**Vitis vinifera VIT_02s0087g00770 (ABC transporter E family member 2)**

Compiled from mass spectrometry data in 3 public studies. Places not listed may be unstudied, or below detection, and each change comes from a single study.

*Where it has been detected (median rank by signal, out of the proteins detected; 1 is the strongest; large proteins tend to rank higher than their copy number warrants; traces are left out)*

  berry skin: rank 680 of 1000 (1 study)
  berry mesocarp: rank 850 of 1400 (1 study)
  young leaf: rank 1500 of 2400 (1 study)
  young leaf (Vitis vinifera with Grapevine red blotch virus): rank 1600 of 2400 (1 study)
  leaf (Vitis vinifera with Grapevine red blotch virus): rank 1800 of 3000 (1 study)
  leaf: rank 1800 of 2900 (1 study)

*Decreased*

  post-veraison vs pre-veraison [berry mesocarp of Niagara Rosada grapevine]: 1.7-fold (n=3)
  post-veraison vs veraison [berry mesocarp of Niagara Rosada grapevine]: 1.8-fold (n=3)